Early quizartinib response of the proteome in mouse Ba/F3 cells with juxtamembrane FLT3-ITD

Ba/F3 cells, a mouse pro-B line, were engineered to grow on FLT3 carrying an internal tandem duplication in the juxtamembrane domain. They were treated with 20 nM quizartinib for 1.5 hours and compared with untreated cells. Quizartinib is a selective FLT3 tyrosine kinase inhibitor. Such a short exposure mainly alters signalling, so mostly fast-turnover proteins are expected to change.

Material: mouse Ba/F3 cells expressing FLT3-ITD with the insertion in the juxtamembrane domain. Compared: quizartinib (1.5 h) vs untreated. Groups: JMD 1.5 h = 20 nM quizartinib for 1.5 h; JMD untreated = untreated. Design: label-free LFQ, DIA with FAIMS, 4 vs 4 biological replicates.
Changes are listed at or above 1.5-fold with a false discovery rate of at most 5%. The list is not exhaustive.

Of 4677 proteins tested, 1 was higher and 5 lower in “JMD 1.5 h” than in “JMD untreated”.

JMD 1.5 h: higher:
Symbol,Accession,Protein,Fold change,Consistent replicates,q
Pdcd4,Q61823,Programmed cell death protein 4,1.7-fold,4/4,0.04

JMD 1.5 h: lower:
Gene,Accession,Description,Fold change,Consistent replicates,q
Alas1,Q8VC19,"5-aminolevulinate synthase, non-specific, mitochondrial",4.4-fold,3/3,0.002
Kdm5b,Q80Y84,Lysine-specific demethylase 5B,3.6-fold,4/4,0.002
Dohh,Q99LN9,Deoxyhypusine hydroxylase,2.5-fold,4/4,0.04
Sdf4,Q61112,45 kDa calcium-binding protein,2.2-fold,4/4,0.003
Dna2,Q6ZQJ5,DNA replication ATP-dependent helicase/nuclease DNA2,1.6-fold,4/4,0.04

Pdcd4 rises 1.7-fold. Pdcd4 is normally marked for degradation by S6 kinase downstream of mTOR, so a rise fits reduced FLT3-driven signalling. The haem biosynthesis enzyme Alas1 and the demethylase Kdm5b drop several-fold even at this early time.